**EEFSEC, Eukaryotic elongation factor, selenocysteine-tRNA specific in Sus scrofa**

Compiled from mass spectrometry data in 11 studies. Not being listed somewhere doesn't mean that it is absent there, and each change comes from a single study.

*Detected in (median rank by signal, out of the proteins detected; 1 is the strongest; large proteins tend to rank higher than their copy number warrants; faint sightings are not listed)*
• artery  #880 of 2100 (1 study)
• granulosa cells  #1300 of 4300 (1 study)
• kidney  #1600 of 3300 (1 study)
• pancreas  #2400 of 6500 (2 studies, 1700 to 3100)
• left ventricle  #2400 of 5000 (1 study)
• left atrium  #2600 of 5200 (1 study)
• liver  #2800 of 5600 (1 study)
• right ventricle  #2800 of 5000 (1 study)
• longissimus dorsi muscle  #2800 of 5100 (1 study)
• right atrium  #2900 of 5200 (1 study)
• lung  #2900 of 4600 (1 study)
• lung  #3800 of 6100 (1 study)
• pancreatic ductal organoids  #4700 of 8300 (1 study)